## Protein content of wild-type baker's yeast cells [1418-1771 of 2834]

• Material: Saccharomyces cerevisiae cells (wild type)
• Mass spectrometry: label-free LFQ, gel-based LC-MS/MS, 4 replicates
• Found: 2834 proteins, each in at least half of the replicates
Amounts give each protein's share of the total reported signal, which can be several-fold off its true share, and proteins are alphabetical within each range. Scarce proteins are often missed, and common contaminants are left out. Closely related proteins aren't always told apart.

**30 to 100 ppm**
gene name,protein
ACB1,Acyl-CoA-binding protein
ADD66,Proteasome assembly chaperone 2
ADP1,Probable ATP-dependent permease
AIM41,"Altered inheritance of mitochondria protein 41, mitochondrial"
APD1,Actin patches distal protein 1
APL2,AP-1 complex subunit beta-1
ARL1,ADP-ribosylation factor-like protein 1
ARP7,Actin-related protein 7
ARP8,Actin-like protein ARP8
ARP9,Actin-like protein ARP9
ATP7,"ATP synthase subunit d, mitochondrial"
AYR1,NADPH-dependent 1-acyldihydroxyacetone phosphate reductase
BDF1,Bromodomain-containing factor 1
BET3,Trafficking protein particle complex subunit BET3
BOS1,Protein transport protein BOS1
BRR2,Pre-mRNA-splicing helicase BRR2
CAB4,Phosphopantetheine adenylyltransferase
CDC42,Cell division control protein 42
CDC55,Protein phosphatase PP2A regulatory subunit B
CEG1,mRNA-capping enzyme subunit alpha
CKA1,Casein kinase II subunit alpha
CKB1,Casein kinase II subunit beta
CKB2,Casein kinase II subunit beta'
COX6,"Cytochrome c oxidase subunit 6, mitochondrial"
CYC1,Cytochrome c isoform 1
DCP1,mRNA-decapping enzyme subunit 1
DNF2,Phospholipid-transporting ATPase DNF2
DOP1,Protein DOP1
DOT5,Peroxiredoxin DOT5
DPH1,2-(3-amino-3-carboxypropyl)histidine synthase subunit 1
DUS1,tRNA-dihydrouridine(16/17) synthase [NAD(P)(+)]
ECM16,Probable ATP-dependent RNA helicase DHR1
EDC3,Enhancer of mRNA-decapping protein 3
EFG1,rRNA-processing protein EFG1
EFR3,Protein EFR3
ELP4,Elongator complex protein 4
EMC4,ER membrane protein complex subunit 4
EMC5,ER membrane protein complex subunit 5
EMP24,Endosomal protein P24B
EMP70,Transmembrane 9 superfamily member 1
ENA5/ENA1/ENA2,Sodium/potassium exporting P-type ATPase 5
ERG25,C-4 methylsterol oxidase ERG25
ERP2,Protein ERP2
EXP1,ER export of PMA1 protein 1
FAT1,Very long-chain fatty acid transport protein
FRA1,Putative Xaa-Pro aminopeptidase FRA1
GAD1,Glutamate decarboxylase
GCD7,Translation initiation factor eIF2B subunit beta
GCN3,Translation initiation factor eIF2B subunit alpha
GGC1,Mitochondrial GTP/GDP carrier protein 1
GIM3,Prefoldin subunit 4
GNA1,Glucosamine 6-phosphate N-acetyltransferase
GNT1,Glucose N-acetyltransferase 1
GOR1,Glyoxylate reductase 1
GPT2,Glycerol-3-phosphate O-acyltransferase 2
GRX3,Monothiol glutaredoxin-3
GTB1,Glucosidase 2 subunit beta
HAT1,Histone acetyltransferase type B catalytic subunit
HCA4,ATP-dependent RNA helicase HCA4
HIS2,Histidinol-phosphatase
HMG2,3-hydroxy-3-methylglutaryl-coenzyme A reductase 2
HPM1,Histidine protein methyltransferase 1
HRB1,Serine/arginine (SR)-type shuttling mRNA binding protein HRB1
HRR25,Casein kinase I homolog HRR25
HSM3,DNA mismatch repair protein HSM3
IES6,Chromatin-remodeling complex subunit IES6
INO80,Chromatin-remodeling ATPase INO80
KCS1,Inositol hexakisphosphate kinase 1
KRE5,Killer toxin-resistance protein 5
KRI1,Protein KRI1
LEC1,PX domain-containing protein LEC1
LOS1,Exportin-T
MDM20,N-terminal acetyltransferase B complex subunit MDM20
MNP1,Large ribosomal subunit protein bL12m
MRP13,Small ribosomal subunit protein mS27
MRPS8,Small ribosomal subunit protein uS8m
MSC6,"Meiotic sister-chromatid recombination protein 6, mitochondrial"
NAT5,N-alpha-acetyltransferase NAT5
NOC4,Nucleolar complex protein 4
NOP53,Ribosome biogenesis protein NOP53
NPL4,Nuclear protein localization protein 4
NPY1,NAD-capped RNA hydrolase NPY1
NTA1,Protein N-terminal amidase
NUC1,Mitochondrial nuclease
NUP100,Nucleoporin NUP100/NSP100
NUP116,Nucleoporin NUP116/NSP116
NUP120,Nucleoporin NUP120
NUP85,Nucleoporin NUP85
NVJ2,Nucleus-vacuole junction protein 2
OAC1,Mitochondrial oxaloacetate transport protein
OCH1,"Initiation-specific alpha-1,6-mannosyltransferase"
OSH2,Oxysterol-binding protein homolog 2
OSM1,Fumarate reductase 2
OST1,Dolichyl-diphosphooligosaccharide--protein glycosyltransferase subunit 1
PAM18,Mitochondrial import inner membrane translocase subunit TIM14
PAR32,Protein PAR32
PBS2,MAP kinase kinase PBS2
PFF1,Vacuolar membrane protease
PHO5,Repressible acid phosphatase
PIB2,Glutamine sensor PIB2
PIS1,CDP-diacylglycerol--inositol 3-phosphatidyltransferase
POM33,Pore membrane protein of 33 kDa
PRI1,DNA primase small subunit
PRP19,Pre-mRNA-processing factor 19
PTC5,"[Pyruvate dehydrogenase [acetyl-transferring]]-phosphatase 1, mitochondrial"
PTI1,Protein PTI1
PWP2,Periodic tryptophan protein 2
RAD23,UV excision repair protein RAD23
RBD2,Rhomboid-type serine protease 2
RBL2,Tubulin-specific chaperone A
RCL1,rRNA processing protein RCL1
RDH54,DNA repair and recombination protein RDH54
RDI1,Rho GDP-dissociation inhibitor
RDL1,Thiosulfate:glutathione sulfurtransferase
REI1,Cytoplasmic 60S subunit biogenesis factor REI1
RFC1,Replication factor C subunit 1
RFC4,Replication factor C subunit 4
RGD2,Rho-GTPase-activating protein RGD2
RKM1,Ribosomal lysine N-methyltransferase 1
RKM4,Ribosomal lysine N-methyltransferase 4
RLF2,Chromatin assembly factor 1 subunit A
RMT2,Protein arginine N-methyltransferase 2
RNH70,RNA exonuclease 1
ROK1,ATP-dependent RNA helicase ROK1
RPA12,DNA-directed RNA polymerase I subunit RPA12
RPA34,DNA-directed RNA polymerase I subunit RPA34
RPB3,DNA-directed RNA polymerase II subunit RPB3
RPC34,DNA-directed RNA polymerase III subunit RPC6
RPC37,DNA-directed RNA polymerase III subunit RPC5
RPD3,Histone deacetylase RPD3
RRP3,ATP-dependent rRNA helicase RRP3
RRP45,Exosome complex component RRP45
RSC2,Chromatin structure-remodeling complex subunit RSC2
RSC30/YHR054C,Chromatin structure-remodeling complex protein RSC30
RSC58,Chromatin structure-remodeling complex protein RSC58
RSM23,Small ribosomal subunit protein mS29
RSN1,Uncharacterized protein RSN1
RSR1,Ras-related protein RSR1
RTS1,Serine/threonine-protein phosphatase 2A 56 kDa regulatory subunit delta isoform
RTT10,tRNA (34-2'-O)-methyltransferase regulator RTT10
SAP190,SIT4-associating protein SAP190
SAS10,Something about silencing protein 10
SBH2,Protein transport protein SBH2
SCP1,Transgelin
SDH1,"Succinate dehydrogenase [ubiquinone] flavoprotein subunit, mitochondrial"
SEC72,Translocation protein SEC72
SEN54,tRNA-splicing endonuclease subunit SEN54
SFB2,SED5-binding protein 2
SGM1,Protein SGM1
SGN1,RNA-binding protein SGN1
SHE3,SWI5-dependent HO expression protein 3
SIN4,Mediator of RNA polymerase II transcription subunit 16
SIS2,Phosphopantothenoylcysteine decarboxylase subunit SIS2
SLT2,Mitogen-activated protein kinase SLT2/MPK1
SMD2,Small nuclear ribonucleoprotein Sm D2
SOF1,Protein SOF1
SPT7,SAGA complex subunit SPT7
SRP21,Signal recognition particle subunit SRP21
SSQ1,"Iron-sulfur cluster biogenesis chaperone, mitochondrial"
SST2,Protein SST2
SUC2,Invertase 2
SWD2,COMPASS component SWD2
SWH1,Oxysterol-binding protein homolog 1
TAF5,SAGA complex/transcription factor TFIID complex subunit TAF5
TCD2,tRNA threonylcarbamoyladenosine dehydratase 2
TIM23,Mitochondrial import inner membrane translocase subunit TIM23
TRZ1,Ribonuclease Z
TSR4,20S rRNA accumulation protein 4
TY1B-MR2,Transposon Ty1-MR2 Gag-Pol polyprotein
TY2B-DR2/TY2B-F/TY2B-GR2/…,Transposon Ty2-DR2 Gag-Pol polyprotein
TYW3,tRNA wybutosine-synthesizing protein 3
UBA4,Adenylyltransferase and sulfurtransferase UBA4
UBX2,UBX domain-containing protein 2
UBX4,UBX domain-containing protein 4
UBX7,UBX domain-containing protein 7
UGA2,Succinate-semialdehyde dehydrogenase [NADP(+)]
URB2,Nucleolar pre-ribosomal-associated protein 2
UTP5,U3 small nucleolar RNA-associated protein 5
UTP6,U3 small nucleolar RNA-associated protein 6
VMA3,V-type proton ATPase subunit c
VMA7,V-type proton ATPase subunit F
VPS21,Vacuolar protein sorting-associated protein 21
VPS27,Vacuolar protein sorting-associated protein 27
VRG4,GDP-mannose transporter 1
YBR241C,Probable metabolite transport protein YBR241C
YBR242W,5'-deoxynucleotidase YBR242W
YCK2,Casein kinase I homolog 2
YET1,Endoplasmic reticulum transmembrane protein 1
YFR016C,Uncharacterized protein YFR016C
YGP1,Protein YGP1
YHI9,Uncharacterized isomerase YHI9
YJR096W,Uncharacterized oxidoreductase YJR096W
YKL100C,Probable intramembrane protease YKL100C
YLR287C,Uncharacterized protein YLR287C
YRA2,RNA annealing protein YRA2

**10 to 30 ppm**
gene,protein name
AAT1,"Aspartate aminotransferase, mitochondrial"
ALE1,Lysophospholipid acyltransferase
ALG12,"Dol-P-Man:Man(7)GlcNAc(2)-PP-Dol alpha-1,6-mannosyltransferase"
"ARG5,6","Protein ARG5,6, mitochondrial"
ARG8,"Acetylornithine aminotransferase, mitochondrial"
ATG42,Vacuolar serine-type carboxypeptidase ATG42
ATP15,"ATP synthase subunit epsilon, mitochondrial"
ATP18,"ATP synthase subunit J, mitochondrial"
ATP20,"ATP synthase subunit g, mitochondrial"
BUD23,18S rRNA (guanine(1575)-N(7))-methyltransferase
BUD32,EKC/KEOPS complex subunit BUD32
BZZ1,Protein BZZ1
CAB1,Pantothenate kinase CAB1
CDC8,Thymidylate kinase
CDC9,DNA ligase 1
CGR1,rRNA-processing protein CGR1
CMS1,Protein CMS1
COX9,"Cytochrome c oxidase subunit 9, mitochondrial"
CSL4,Exosome complex component CSL4
CST26,2-acyl-1-lysophosphatidylinositol acyltransferase
DBP6,ATP-dependent RNA helicase DBP6
DET1,Broad-range acid phosphatase DET1
DID4,DOA4-independent degradation protein 4
DLD1,"D-lactate dehydrogenase [cytochrome] 1, mitochondrial"
DOM34,Protein DOM34
DOT6,Transcriptional regulatory protein DOT6
DRS2,Phospholipid-transporting ATPase DRS2
DSD1,D-serine dehydratase
DSL1,Protein transport protein DSL1
ECM15,UPF0045 protein ECM15
ECM32,Putative ATP-dependent RNA helicase ECM32
EHD3,Small ribosomal subunit protein mS47
EMC3,ER membrane protein complex subunit 3
ESF1,Pre-rRNA-processing protein ESF1
FOL3,Dihydrofolate synthetase
FSH3,Family of serine hydrolases 3
GIM4,Prefoldin subunit 2
GPI17,GPI transamidase component GPI17
GPM3,Phosphoglycerate mutase 3
GSY1,Glycogen [starch] synthase isoform 1
HAT2,Histone acetyltransferase type B subunit 2
HPR1,THO complex subunit HPR1
HRK1,Serine/threonine-protein kinase HRK1
HSP31,Glutathione-independent glyoxalase HSP31
IGO1,mRNA stability protein IGO1
IPI1,Pre-rRNA-processing protein IPI1
IRR1,Cohesin subunit SCC3
ITC1,Imitation switch two complex protein 1
KAP120,Importin beta-like protein KAP120
KAP122,Importin beta-like protein KAP122
LRP1,Exosome complex protein LRP1
LSM12,Protein LSM12
MAD1,Spindle assembly checkpoint component MAD1
MAK16,Protein MAK16
MCY1,Putative mitochondrial cysteine synthase
MDV1,Mitochondrial division protein 1
MHP1,MAP-homologous protein 1
MIC60,MICOS complex subunit MIC60
MNS1,"Endoplasmic reticulum mannosyl-oligosaccharide 1,2-alpha-mannosidase"
MPM1,Mitochondrial peculiar membrane protein 1
MRP1,Small ribosomal subunit protein mS43
MRP4,Small ribosomal subunit protein uS2m
MRPL23,Large ribosomal subunit protein uL13m
MRPS35,Small ribosomal subunit protein mS45
MSH6,DNA mismatch repair protein MSH6
MYO3,Myosin-3
NEO1,Phospholipid-transporting ATPase NEO1
NHP6A,Non-histone chromosomal protein 6A
NOP6,Nucleolar protein 6
NRK1,Nicotinamide riboside kinase
NSA1,Ribosome biogenesis protein NSA1
NUP84,Nucleoporin NUP84
OST2,Dolichyl-diphosphooligosaccharide--protein glycosyltransferase subunit OST2
OST3,Dolichyl-diphosphooligosaccharide--protein glycosyltransferase subunit 3
PCC1,EKC/KEOPS complex subunit PCC1
PCF11,Protein PCF11
PDC6,Pyruvate decarboxylase isozyme 3
PDR17,Phosphatidylinositol transfer protein PDR17
PEP3,Vacuolar membrane protein PEP3
PEX11,Peroxisomal membrane protein PMP27
PEX30,Peroxisomal membrane protein PEX30
PNG1,Peptide-N(4)-(N-acetyl-beta-glucosaminyl)asparagine amidase
POL1,DNA polymerase alpha catalytic subunit A
PTA1,Pre-tRNA-processing protein PTA1
PTM1,Membrane protein PTM1
QCR6,"Cytochrome b-c1 complex subunit 6, mitochondrial"
RAM2,Protein farnesyltransferase/geranylgeranyltransferase type-1 subunit alpha
REG1,Resistance to glucose repression protein 1
REP2,Partitioning protein REP2
REX4,RNA exonuclease 4
RGR1,Mediator of RNA polymerase II transcription subunit 14
RIB5,Riboflavin synthase
RIM11,Serine/threonine-protein kinase RIM11/MSD1
RIO2,Serine/threonine-protein kinase RIO2
RKR1,E3 ubiquitin-protein ligase listerin
RPA14,DNA-directed RNA polymerase I subunit RPA14
RQC1,Ribosome quality control complex subunit 1
RRP17,Ribosomal RNA-processing protein 17
RRP4,Exosome complex component RRP4
RTT103,Regulator of Ty1 transposition protein 103
RUD3,GRIP domain-containing protein RUD3
RUP1,UBA domain-containing protein RUP1
SCH9,Serine/threonine-protein kinase SCH9
SEC12,Guanine nucleotide-exchange factor SEC12
SEC15,Exocyst complex component SEC15
SEC2,Rab guanine nucleotide exchange factor SEC2
SEC20,Protein transport protein SEC20
SEC3,Exocyst complex component SEC3
SEC39,Protein transport protein SEC39
SEC65,Signal recognition particle subunit SEC65
SEC8,Exocyst complex component SEC8
SEN1,Helicase SEN1
SGF73,SAGA complex subunit SGF73
SGT1,Protein SGT1
SMM1,tRNA-dihydrouridine(20) synthase [NAD(P)+]
SNQ2,Protein SNQ2
SPE4,Spermine synthase SPE4
SRP40,Suppressor protein SRP40
SSM4,ERAD-associated E3 ubiquitin-protein ligase DOA10
SSP120,Protein SSP120
STU2,Protein STU2
SUA5,Threonylcarbamoyl-AMP synthase
SUB1,RNA polymerase II transcriptional coactivator SUB1
SUM1,Suppressor of mar1-1 protein
SYH1,SMY2 homolog 2
TAF4,Transcription initiation factor TFIID subunit 4
TAF6,SAGA complex/transcription factor TFIID complex subunit TAF6
TBF1,Protein TBF1
TGL1,Sterol esterase TGL1
TIM13,Mitochondrial import inner membrane translocase subunit TIM13
TMA17,Translation machinery-associated protein 17
TOS1,"Probable circularly permuted 1,3-beta-glucanase TOS1"
TPK1,cAMP-dependent protein kinase type 1
TRP1,N-(5'-phosphoribosyl)anthranilate isomerase
TSR3,18S rRNA aminocarboxypropyltransferase
UBP12,Ubiquitin carboxyl-terminal hydrolase 12
UFD1,Ubiquitin fusion degradation protein 1
UNG1,Uracil-DNA glycosylase
UTP11,U3 small nucleolar RNA-associated protein 11
UTP14,U3 small nucleolar RNA-associated protein 14
UTP15,U3 small nucleolar RNA-associated protein 15
UTR1,NAD(+) kinase
VBA4,Vacuolar basic amino acid transporter 4
VPS29,Vacuolar protein sorting-associated protein 29
VPS41,Vacuolar protein sorting-associated protein 41
VPS5,Vacuolar protein sorting-associated protein 5
VPS75,Vacuolar protein sorting-associated protein 75
WHI2,Growth regulation protein
YCR016W,Uncharacterized protein YCR016W
YDR061W,Uncharacterized ABC transporter ATP-binding protein YDR061W
YEH2,Sterol esterase 2
YGL185C,Putative 2-hydroxyacid dehydrogenase YGL185C
YGR017W,Uncharacterized protein YGR017W
YIL108W,Putative zinc metalloproteinase YIL108W
YMR209C,Uncharacterized protein YMR209C
YNL040W,Putative alanyl-tRNA editing protein alaX
YPP1,Cargo-transport protein YPP1
YTA7,ATPase histone chaperone YTA7
ZNG1,Zinc-regulated GTPase metalloprotein activator 1